Equus caballus CTSS – Cathepsin S

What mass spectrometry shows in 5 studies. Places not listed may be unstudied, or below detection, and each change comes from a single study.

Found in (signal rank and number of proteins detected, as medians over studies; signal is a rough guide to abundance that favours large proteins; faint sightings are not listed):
  seminal plasma; #170 of 550 (1 study)
  yolk sac fluid; #270 of 660 (1 study)
  common digital extensor tendon; #1300 of 3800 (1 study)
  superficial digital flexor tendon; #1500 of 4600 (1 study)
  myofibroblasts; #1400 of 3200 (1 study)
  deep digital flexor tendon; #1600 of 3900 (1 study)
  left atrium; #1400 of 2500 (1 study)